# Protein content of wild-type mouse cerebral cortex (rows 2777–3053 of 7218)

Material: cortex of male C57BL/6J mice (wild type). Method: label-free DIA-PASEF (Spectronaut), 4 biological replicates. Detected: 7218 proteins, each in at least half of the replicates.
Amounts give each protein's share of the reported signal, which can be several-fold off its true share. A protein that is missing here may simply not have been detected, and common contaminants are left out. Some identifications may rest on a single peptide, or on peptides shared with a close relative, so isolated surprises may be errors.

| rank | gene name | protein name | abundance (ppm) | detected in |
| --- | --- | --- | --- | --- |
| 2777 | Thrap3 | Thyroid hormone receptor-associated protein 3 | 39 | 4/4 |
| 2778 | Mthfd1l | Monofunctional C1-tetrahydrofolate synthase, mitochondrial | 39 | 4/4 |
| 2779 | Myl9 | Myosin regulatory light polypeptide 9 | 39 | 4/4 |
| 2780 | Nqo1 | NAD(P)H dehydrogenase [quinone] 1 | 39 | 4/4 |
| 2781 | Stt3b | Dolichyl-diphosphooligosaccharide--protein glycosyltransferase subunit STT3B | 39 | 4/4 |
| 2782 | Papss1 | Bifunctional 3'-phosphoadenosine 5'-phosphosulfate synthase 1 | 39 | 4/4 |
| 2783 | Mrps22 | Small ribosomal subunit protein mS22 | 39 | 4/4 |
| 2784 | Mrps23 | Small ribosomal subunit protein mS23 | 39 | 4/4 |
| 2785 | P2rx7 | P2X purinoceptor 7 | 39 | 4/4 |
| 2786 | Sf3a1 | Splicing factor 3A subunit 1 | 39 | 4/4 |
| 2787 | Emb | Embigin | 39 | 4/4 |
| 2788 | Chst1 | Carbohydrate sulfotransferase 1 | 39 | 4/4 |
| 2789 | Grm5 | Metabotropic glutamate receptor 5 | 39 | 4/4 |
| 2790 | Akt1 | RAC-alpha serine/threonine-protein kinase | 39 | 4/4 |
| 2791 | Eea1 | Early endosome antigen 1 | 39 | 4/4 |
| 2792 | Kif3a | Isoform of P28741, Kinesin-like protein | 39 | 4/4 |
| 2793 | QNG1 | Queuosine 5'-phosphate N-glycosylase/hydrolase | 39 | 4/4 |
| 2794 | Slc20a2 | Sodium-dependent phosphate transporter 2 | 39 | 4/4 |
| 2795 | Tenm4 | Teneurin-4 | 39 | 4/4 |
| 2796 | Suox | Sulfite oxidase, mitochondrial | 39 | 4/4 |
| 2797 | Timm44 | Mitochondrial import inner membrane translocase subunit TIM44 | 39 | 4/4 |
| 2798 | Rundc3a | RUN domain-containing protein 3A | 39 | 4/4 |
| 2799 | Dpp7 | Dipeptidyl peptidase 2 | 39 | 4/4 |
| 2800 | Eps8 | Epidermal growth factor receptor kinase substrate 8 | 39 | 4/4 |
| 2801 | Cmip | C-Maf-inducing protein | 39 | 4/4 |
| 2802 | Cul1 | Cullin-1 | 39 | 4/4 |
| 2803 | Lyplal1 | Lysophospholipase-like protein 1 | 39 | 4/4 |
| 2804 | Cnpy2 | Protein canopy homolog 2 | 39 | 4/4 |
| 2805 | Rtn4rl2 | Reticulon-4 receptor-like 2 | 39 | 4/4 |
| 2806 | Snx6 | Sorting nexin-6 | 39 | 4/4 |
| 2807 | Ache | Acetylcholinesterase | 39 | 4/4 |
| 2808 | Pgs1 | CDP-diacylglycerol--glycerol-3-phosphate 3-phosphatidyltransferase, mitochondrial | 39 | 4/4 |
| 2809 | Isca2 | Iron-sulfur cluster assembly 2 homolog, mitochondrial | 39 | 4/4 |
| 2810 | Snx5 | Sorting nexin-5 | 39 | 4/4 |
| 2811 | Plxna2 | Plexin-A2 | 39 | 4/4 |
| 2812 | Ruvbl2 | RuvB-like 2 | 39 | 4/4 |
| 2813 | Fah | Fumarylacetoacetase | 39 | 4/4 |
| 2814 | Smim43 | Small integral membrane protein 43 | 39 | 4/4 |
| 2815 | Dhrs7b | Dehydrogenase/reductase SDR family member 7B | 39 | 4/4 |
| 2816 | Hapln2 | Hyaluronan and proteoglycan link protein 2 | 39 | 4/4 |
| 2817 | Map2k6 | Dual specificity mitogen-activated protein kinase kinase 6 | 39 | 4/4 |
| 2818 | Gtpbp1 | GTP-binding protein 1 | 39 | 4/4 |
| 2819 | Aimp1 | Aminoacyl tRNA synthase complex-interacting multifunctional protein 1 | 39 | 4/4 |
| 2820 | C1qb | Complement C1q subcomponent subunit B | 39 | 4/4 |
| 2821 | Bpgm | Bisphosphoglycerate mutase | 39 | 4/4 |
| 2822 | Rbm39 | RNA-binding protein 39 | 39 | 4/4 |
| 2823 | Commd1 | COMM domain-containing protein 1 | 39 | 4/4 |
| 2824 | Mast3 | Microtubule-associated serine/threonine-protein kinase 3 | 38 | 4/4 |
| 2825 | Umps | Uridine 5'-monophosphate synthase | 38 | 4/4 |
| 2826 | Magi1 | Isoform of Q6RHR9, Membrane-associated guanylate kinase, WW and PDZ domain-containing protein 1 | 38 | 4/4 |
| 2827 | Atl3 | Atlastin-3 | 38 | 4/4 |
| 2828 | Akt3 | RAC-gamma serine/threonine-protein kinase | 38 | 4/4 |
| 2829 | Ephb2 | Ephrin type-B receptor 2 | 38 | 4/4 |
| 2830 | Txndc12 | Thioredoxin domain-containing protein 12 | 38 | 4/4 |
| 2831 | Galm | Galactose mutarotase | 38 | 3/4 |
| 2832 | Cmpk2 | UMP-CMP kinase 2, mitochondrial | 38 | 4/4 |
| 2833 | Lsm14b | Protein LSM14 homolog B | 38 | 4/4 |
| 2834 | Flna | Filamin-A | 38 | 4/4 |
| 2835 | Scrn3 | Secernin-3 | 38 | 4/4 |
| 2836 | Prickle2 | Prickle-like protein 2 | 38 | 4/4 |
| 2837 | Tac1 | Protachykinin-1 | 38 | 4/4 |
| 2838 | Camk2n2 | Calcium/calmodulin-dependent protein kinase II inhibitor 2 | 38 | 4/4 |
| 2839 | Btf3l4 | Transcription factor BTF3 homolog 4 | 38 | 4/4 |
| 2840 | Uba6 | Ubiquitin-like modifier-activating enzyme 6 | 38 | 4/4 |
| 2841 | Mettl7a1 | MCG20149, isoform CRA_a | 38 | 4/4 |
| 2842 | Nqo2 | Ribosyldihydronicotinamide dehydrogenase [quinone] | 38 | 4/4 |
| 2843 | Ppfia2 | Liprin-alpha-2 | 38 | 4/4 |
| 2844 | Maip1 | m-AAA protease-interacting protein 1, mitochondrial | 38 | 4/4 |
| 2845 | Crbn | Protein cereblon | 38 | 4/4 |
| 2846 | Mmgt1 | ER membrane protein complex subunit 5 | 38 | 4/4 |
| 2847 | Hddc2 | 5'-deoxynucleotidase HDDC2 | 38 | 4/4 |
| 2848 | Armc10 | Armadillo repeat-containing protein 10 | 38 | 4/4 |
| 2849 | Ttll12 | Tubulin--tyrosine ligase-like protein 12 | 38 | 4/4 |
| 2850 | Tmem50b | Transmembrane protein 50B | 38 | 4/4 |
| 2851 | Fhl2 | Four and a half LIM domains protein 2 | 38 | 4/4 |
| 2852 | Coq6 | Ubiquinone biosynthesis monooxygenase COQ6, mitochondrial | 38 | 4/4 |
| 2853 | Begain | Brain-enriched guanylate kinase-associated protein | 38 | 4/4 |
| 2854 | Rap1gap | Rap1 GTPase-activating protein 1 | 38 | 4/4 |
| 2855 | Slc4a3 | Anion exchange protein 3 | 38 | 4/4 |
| 2856 | Ndufaf1 | Complex I intermediate-associated protein 30, mitochondrial | 38 | 4/4 |
| 2857 | Dpm3 | Dolichol-phosphate mannosyltransferase subunit 3 | 38 | 4/4 |
| 2858 | Snapin | SNARE-associated protein Snapin | 38 | 4/4 |
| 2859 | Sf3b4 | Splicing factor 3B subunit 4 | 38 | 4/4 |
| 2860 | Eipr1 | EARP and GARP complex-interacting protein 1 | 38 | 4/4 |
| 2861 | Sec61g | Protein transport protein Sec61 subunit gamma | 38 | 4/4 |
| 2862 | Elp2 | Elongator complex protein 2 | 38 | 4/4 |
| 2863 | Aldh1a7 | Aldehyde dehydrogenase, cytosolic 1 | 38 | 4/4 |
| 2864 | Ncbp3 | Nuclear cap-binding protein subunit 3 | 38 | 2/4 |
| 2865 | Rnps1 | RNA-binding protein with serine-rich domain 1 | 38 | 4/4 |
| 2866 | Slc20a1 | Sodium-dependent phosphate transporter 1 | 38 | 4/4 |
| 2867 | Rnase4 | Ribonuclease 4 | 38 | 4/4 |
| 2868 | Serinc1 | Serine incorporator 1 | 38 | 4/4 |
| 2869 | Prpf8 | Pre-mRNA-processing-splicing factor 8 | 38 | 4/4 |
| 2870 | Fbl | rRNA 2'-O-methyltransferase fibrillarin | 38 | 4/4 |
| 2871 | Nit1 | Deaminated glutathione amidase | 38 | 4/4 |
| 2872 | Arhgap39 | Rho GTPase-activating protein 39 | 38 | 4/4 |
| 2873 | Wnk2 | Isoform of Q3UH66, Serine/threonine-protein kinase WNK2 | 38 | 4/4 |
| 2874 | Pacs2 | Phosphofurin acidic cluster sorting protein 2 | 38 | 4/4 |
| 2875 | Nudt5 | ADP-sugar pyrophosphatase | 38 | 4/4 |
| 2876 | Isy1 | Pre-mRNA-splicing factor ISY1 homolog | 38 | 4/4 |
| 2877 | Fam162a | Protein FAM162A | 38 | 4/4 |
| 2878 | Selenow | Selenoprotein W | 38 | 4/4 |
| 2879 | Ppp6r3 | Isoform of Q922D4, SAPS domain family, member 3, isoform CRA_c | 38 | 4/4 |
| 2880 | Nol3 | Nucleolar protein 3 | 38 | 4/4 |
| 2881 | Pals1 | Protein PALS1 | 38 | 4/4 |
| 2882 | Cnot1 | CCR4-NOT transcription complex subunit 1 | 37 | 4/4 |
| 2883 | C1qtnf4 | Complement C1q tumor necrosis factor-related protein 4 | 37 | 4/4 |
| 2884 | Camkk1 | Calcium/calmodulin-dependent protein kinase kinase 1 | 37 | 4/4 |
| 2885 | Copb1 | Coatomer subunit beta | 37 | 4/4 |
| 2886 | Adprh | ADP-ribosylhydrolase ARH1 | 37 | 4/4 |
| 2887 | Eif3m | Eukaryotic translation initiation factor 3 subunit M | 37 | 4/4 |
| 2888 | Crtac1 | Cartilage acidic protein 1 | 37 | 4/4 |
| 2889 | Lcp1 | Plastin-2 | 37 | 4/4 |
| 2890 | Txn2 | Thioredoxin, mitochondrial | 37 | 4/4 |
| 2891 | Zc3h15 | Zinc finger CCCH domain-containing protein 15 | 37 | 4/4 |
| 2892 | Ccdc136 | Coiled-coil domain-containing protein 136 | 37 | 4/4 |
| 2893 | Ttc19 | Tetratricopeptide repeat protein 19, mitochondrial | 37 | 4/4 |
| 2894 | Pycr3 | Pyrroline-5-carboxylate reductase 3 | 37 | 4/4 |
| 2895 | Erc1 | ELKS/Rab6-interacting/CAST family member 1 | 37 | 4/4 |
| 2896 | Lzic | Protein LZIC | 37 | 4/4 |
| 2897 | Q91V76 | Ester hydrolase C11orf54 homolog | 37 | 4/4 |
| 2898 | Elfn2 | Protein phosphatase 1 regulatory subunit 29 | 37 | 4/4 |
| 2899 | Plppr3 | Phospholipid phosphatase-related protein type 3 | 37 | 4/4 |
| 2900 | Actr5 | Actin-related protein 5 | 37 | 4/4 |
| 2901 | Ehd4 | EH domain-containing protein 4 | 37 | 4/4 |
| 2902 | Fam136a | Protein FAM136A | 37 | 4/4 |
| 2903 | Pde4a | 3',5'-cyclic-AMP phosphodiesterase 4A | 37 | 4/4 |
| 2904 | Hsf1 | Heat shock factor protein 1 | 37 | 2/4 |
| 2905 | Atg5 | Autophagy protein 5 | 37 | 4/4 |
| 2906 | Psmb7 | Proteasome subunit beta type-7 | 37 | 4/4 |
| 2907 | Phaf1 | Phagosome assembly factor 1 | 37 | 4/4 |
| 2908 | Mrpl58 | Large ribosomal subunit protein mL62 | 37 | 4/4 |
| 2909 | Mrps11 | Small ribosomal subunit protein uS11m | 37 | 4/4 |
| 2910 | Mtmr9 | Myotubularin-related protein 9 | 37 | 4/4 |
| 2911 | Itgav | Integrin alpha-V | 37 | 4/4 |
| 2912 | Pde1c | Dual specificity calcium/calmodulin-dependent 3',5'-cyclic nucleotide phosphodiesterase 1C | 37 | 4/4 |
| 2913 | Ate1 | Arginyl-tRNA--protein transferase 1 | 37 | 4/4 |
| 2914 | Acvr1c | Activin receptor type-1C | 37 | 4/4 |
| 2915 | Tpm2 | Tropomyosin beta chain | 37 | 4/4 |
| 2916 | Dhx15 | ATP-dependent RNA helicase DHX15 | 37 | 4/4 |
| 2917 | Abhd11 | sn-1-specific diacylglycerol lipase ABHD11 | 37 | 4/4 |
| 2918 | Pym1 | Partner of Y14 and mago | 37 | 4/4 |
| 2919 | Tlcd1 | TLC domain-containing protein 1 | 37 | 4/4 |
| 2920 | Aldh18a1 | Delta-1-pyrroline-5-carboxylate synthase | 37 | 4/4 |
| 2921 | Abhd4 | (Lyso)-N-acylphosphatidylethanolamine lipase | 37 | 4/4 |
| 2922 | Rptor | Isoform of Q8K4Q0, Regulatory-associated protein of mTOR | 37 | 4/4 |
| 2923 | Dnajc7 | DnaJ homolog subfamily C member 7 | 37 | 4/4 |
| 2924 | Nisch | Nischarin | 37 | 4/4 |
| 2925 | Trappc13 | Trafficking protein particle complex subunit 13 | 37 | 4/4 |
| 2926 | Enpp2 | Autotaxin | 37 | 4/4 |
| 2927 | Wdfy3 | WD repeat and FYVE domain-containing protein 3 | 37 | 4/4 |
| 2928 | Ccdc127 | Coiled-coil domain-containing protein 127 | 37 | 4/4 |
| 2929 | Rnmt | mRNA cap guanine-N(7) methyltransferase | 37 | 4/4 |
| 2930 | Pak5 | Serine/threonine-protein kinase PAK 5 | 37 | 4/4 |
| 2931 | Ppp3cc | Serine/threonine-protein phosphatase 2B catalytic subunit gamma isoform | 37 | 4/4 |
| 2932 | Armc8 | Isoform of Q9DBR3, Armadillo repeat containing 8, isoform CRA_b | 37 | 4/4 |
| 2933 | Glrx5 | Glutaredoxin-related protein 5, mitochondrial | 37 | 4/4 |
| 2934 | Wdr82 | WD repeat-containing protein 82 | 37 | 4/4 |
| 2935 | Nrbp2 | Nuclear receptor-binding protein 2 | 37 | 4/4 |
| 2936 | Fzd7 | Frizzled-7 | 37 | 4/4 |
| 2937 | Oxsm | 3-oxoacyl-[acyl-carrier-protein] synthase, mitochondrial | 37 | 4/4 |
| 2938 | Cpeb3 | Isoform of Q7TN99, Cytoplasmic polyadenylation element-binding protein 3 | 37 | 4/4 |
| 2939 | Gbe1 | 1,4-alpha-glucan-branching enzyme | 37 | 4/4 |
| 2940 | Slc7a11 | Cystine/glutamate transporter | 36 | 4/4 |
| 2941 | Nlgn4l | Neuroligin 4-like | 36 | 4/4 |
| 2942 | Gaa | Lysosomal alpha-glucosidase | 36 | 4/4 |
| 2943 | Lman2l | Isoform of P59481, Lectin, mannose-binding 2-like, isoform CRA_b | 36 | 4/4 |
| 2944 | Lyrm4 | LYR motif-containing protein 4 | 36 | 4/4 |
| 2945 | Myadm | Myeloid-associated differentiation marker | 36 | 4/4 |
| 2946 | Bid | BH3-interacting domain death agonist | 36 | 4/4 |
| 2947 | Thnsl2 | Threonine synthase-like 2 | 36 | 4/4 |
| 2948 | Pqbp1 | Polyglutamine-binding protein 1 | 36 | 4/4 |
| 2949 | Miga2 | Mitoguardin 2 | 36 | 4/4 |
| 2950 | FAM120A | Constitutive coactivator of PPAR-gamma-like protein 1 | 36 | 4/4 |
| 2951 | Dpm1 | Dolichol-phosphate mannosyltransferase subunit 1 | 36 | 4/4 |
| 2952 | Rab3b | Ras-related protein Rab-3B | 36 | 4/4 |
| 2953 | Rsu1 | Ras suppressor protein 1 | 36 | 4/4 |
| 2954 | Rab33b | Ras-related protein Rab-33B | 36 | 4/4 |
| 2955 | Dtymk | Thymidylate kinase | 36 | 4/4 |
| 2956 | Cplx3 | Complexin-3 | 36 | 4/4 |
| 2957 | Amt | Aminomethyltransferase, mitochondrial | 36 | 4/4 |
| 2958 | Rpl26 | Large ribosomal subunit protein uL24 | 36 | 4/4 |
| 2959 | Nudt2 | Bis(5'-nucleosyl)-tetraphosphatase [asymmetrical] | 36 | 4/4 |
| 2960 | Arf4 | ADP-ribosylation factor 4 | 36 | 4/4 |
| 2961 | Sord | Sorbitol dehydrogenase | 36 | 4/4 |
| 2962 | Jagn1 | Protein jagunal homolog 1 | 36 | 4/4 |
| 2963 | Trim32 | E3 ubiquitin-protein ligase TRIM32 | 36 | 4/4 |
| 2964 | Vps53 | Vacuolar protein sorting-associated protein 53 homolog | 36 | 4/4 |
| 2965 | Ecpas | Proteasome adapter and scaffold protein ECM29 | 36 | 4/4 |
| 2966 | Smu1 | WD40 repeat-containing protein SMU1 | 36 | 4/4 |
| 2967 | Mtcl1 | Microtubule cross-linking factor 1 | 36 | 4/4 |
| 2968 | Armt1 | Damage-control phosphatase ARMT1 | 36 | 4/4 |
| 2969 | Yipf6 | Protein YIPF6 | 36 | 4/4 |
| 2970 | Nab2 | NGFI-A-binding protein 2 | 36 | 4/4 |
| 2971 | Nhsl2 | NHS-like protein 2 | 36 | 4/4 |
| 2972 | Cox17 | Cytochrome c oxidase copper chaperone | 36 | 4/4 |
| 2973 | Pgam2 | Phosphoglycerate mutase 2 | 36 | 4/4 |
| 2974 | Dmd | Dystrophin | 36 | 4/4 |
| 2975 | Ptrhd1 | Putative peptidyl-tRNA hydrolase PTRHD1 | 36 | 4/4 |
| 2976 | Abcd2 | ATP-binding cassette sub-family D member 2 | 36 | 4/4 |
| 2977 | Cpne4 | Copine-4 | 36 | 4/4 |
| 2978 | Ttc9b | Tetratricopeptide repeat protein 9B | 36 | 4/4 |
| 2979 | Fbxo3 | F-box only protein 3 | 36 | 4/4 |
| 2980 | Suclg2 | Succinate--CoA ligase [GDP-forming] subunit beta, mitochondrial | 36 | 4/4 |
| 2981 | Slit2 | Slit homolog 2 protein | 36 | 4/4 |
| 2982 | Trnt1 | CCA tRNA nucleotidyltransferase 1, mitochondrial | 36 | 4/4 |
| 2983 | Ahi1 | Isoform of Q8K3E5, Jouberin | 36 | 4/4 |
| 2984 | Ipo4 | Importin-4 | 36 | 4/4 |
| 2985 | Bag2 | BAG family molecular chaperone regulator 2 | 36 | 4/4 |
| 2986 | Hmga1 | High mobility group protein HMG-I/HMG-Y | 36 | 4/4 |
| 2987 | Taok1 | Serine/threonine-protein kinase TAO1 | 36 | 4/4 |
| 2988 | Hdlbp | Vigilin | 36 | 4/4 |
| 2989 | Cpt2 | Carnitine O-palmitoyltransferase 2, mitochondrial | 36 | 4/4 |
| 2990 | Psd | PH and SEC7 domain-containing protein 1 | 36 | 4/4 |
| 2991 | Clstn1 | Calsyntenin-1 | 36 | 4/4 |
| 2992 | Mrps28 | Small ribosomal subunit protein bS1m | 36 | 4/4 |
| 2993 | Mrps14 | Small ribosomal subunit protein uS14m | 36 | 4/4 |
| 2994 | Carmil2 | Isoform of Q3V3V9, Capping protein, Arp2/3 and myosin-I linker protein 2 | 36 | 4/4 |
| 2995 | Vcam1 | Vascular cell adhesion protein 1 | 36 | 4/4 |
| 2996 | Srrm2 | Serine/arginine repetitive matrix protein 2 | 36 | 4/4 |
| 2997 | Emc7 | Endoplasmic reticulum membrane protein complex subunit 7 | 36 | 4/4 |
| 2998 | Vwa1 | von Willebrand factor A domain-containing protein 1 | 36 | 4/4 |
| 2999 | Emc6 | ER membrane protein complex subunit 6 | 36 | 3/4 |
| 3000 | Sec23b | Protein transport protein Sec23B | 36 | 4/4 |
| 3001 | Adcy3 | Adenylate cyclase type 3 | 36 | 4/4 |
| 3002 | Slc27a4 | Long-chain fatty acid transport protein 4 | 36 | 4/4 |
| 3003 | Hcn3 | Potassium/sodium hyperpolarization-activated cyclic nucleotide-gated channel 3 | 36 | 4/4 |
| 3004 | Dynlt3 | Dynein light chain Tctex-type 3 | 36 | 4/4 |
| 3005 | Ntng2 | Netrin-G2 | 36 | 4/4 |
| 3006 | Surf1 | Surfeit locus protein 1 | 36 | 4/4 |
| 3007 | Gldc | Glycine dehydrogenase (decarboxylating), mitochondrial | 36 | 4/4 |
| 3008 | Stxbp6 | Isoform of Q8R3T5, Syntaxin-binding protein 6 | 36 | 4/4 |
| 3009 | Commd2 | COMM domain-containing protein 2 | 36 | 4/4 |
| 3010 | Syt7 | Isoform of Q9R0N7, Synaptotagmin-7 | 36 | 4/4 |
| 3011 | Llgl1 | Isoform of Q80Y17, Lethal(2) giant larvae protein homolog 1 | 36 | 4/4 |
| 3012 | Ktn1 | Isoform of Q61595, Kinectin | 36 | 4/4 |
| 3013 | Purg | Purine-rich element-binding protein gamma | 36 | 4/4 |
| 3014 | Ppp1r12a | Protein phosphatase 1 regulatory subunit 12A | 36 | 4/4 |
| 3015 | Lamtor5 | Ragulator complex protein LAMTOR5 | 36 | 4/4 |
| 3016 | Erg28 | Ergosterol biosynthetic protein 28 homolog | 36 | 4/4 |
| 3017 | Hmgcl | Hydroxymethylglutaryl-CoA lyase, mitochondrial | 36 | 4/4 |
| 3018 | Gtf2i | Isoform of Q9ESZ8, General transcription factor II-I | 35 | 4/4 |
| 3019 | Ggps1 | Geranylgeranyl pyrophosphate synthase | 35 | 4/4 |
| 3020 | Cmbl | Carboxymethylenebutenolidase homolog | 35 | 4/4 |
| 3021 | Tcp11l1 | T-complex protein 11-like protein 1 | 35 | 4/4 |
| 3022 | Foxk1 | Forkhead box protein K1 | 35 | 4/4 |
| 3023 | Bex2 | Protein BEX2 | 35 | 3/4 |
| 3024 | mt-Nd2 | NADH-ubiquinone oxidoreductase chain 2 | 35 | 4/4 |
| 3025 | Igbp1 | Immunoglobulin-binding protein 1 | 35 | 4/4 |
| 3026 | Tmem38a | Trimeric intracellular cation channel type A | 35 | 4/4 |
| 3027 | Supv3l1 | ATP-dependent RNA helicase SUPV3L1, mitochondrial | 35 | 4/4 |
| 3028 | Shfl | Shiftless antiviral inhibitor of ribosomal frameshifting protein homolog | 35 | 4/4 |
| 3029 | Ddx19a | ATP-dependent RNA helicase DDX19A | 35 | 4/4 |
| 3030 | Usp20 | Ubiquitin carboxyl-terminal hydrolase 20 | 35 | 4/4 |
| 3031 | Smarce1 | SWI/SNF-related matrix-associated actin-dependent regulator of chromatin subfamily E member 1 | 35 | 4/4 |
| 3032 | Rnf126 | E3 ubiquitin-protein ligase RNF126 | 35 | 4/4 |
| 3033 | Q8K207 | Uncharacterized protein C1orf21 homolog | 35 | 4/4 |
| 3034 | Rab30 | Ras-related protein Rab-30 | 35 | 4/4 |
| 3035 | Gcn1 | Stalled ribosome sensor GCN1 | 35 | 4/4 |
| 3036 | Aplp1 | Amyloid beta precursor like protein 1 | 35 | 4/4 |
| 3037 | Creg1 | Protein CREG1 | 35 | 4/4 |
| 3038 | Nptx2 | Neuronal pentraxin-2 | 35 | 4/4 |
| 3039 | Nck1 | SH2/SH3 adapter protein Nck1 | 35 | 4/4 |
| 3040 | Csnk1a1 | Casein kinase I isoform alpha | 35 | 4/4 |
| 3041 | Daam1 | Disheveled-associated activator of morphogenesis 1 | 35 | 4/4 |
| 3042 | Dis3l2 | DIS3-like exonuclease 2 | 35 | 4/4 |
| 3043 | Arhgap25 | Rho GTPase-activating protein 25 | 35 | 4/4 |
| 3044 | R3hcc1 | R3H and coiled-coil domain-containing protein 1 | 35 | 4/4 |
| 3045 | Slc25a31 | ADP/ATP translocase 4 | 35 | 3/4 |
| 3046 | Srrt | Serrate RNA effector molecule homolog | 35 | 4/4 |
| 3047 | Lrrc73 | Gm88 protein | 35 | 4/4 |
| 3048 | Sra1 | Steroid receptor RNA activator 1 | 35 | 4/4 |
| 3049 | Traf3 | TNF receptor-associated factor 3 | 35 | 4/4 |
| 3050 | Trpv2 | Transient receptor potential cation channel subfamily V member 2 | 35 | 4/4 |
| 3051 | Pbxip1 | Pre-B-cell leukemia transcription factor-interacting protein 1 | 35 | 4/4 |
| 3052 | Carm1 | Histone-arginine methyltransferase CARM1 | 35 | 4/4 |
| 3053 | Dctn4 | Dynactin subunit 4 | 35 | 4/4 |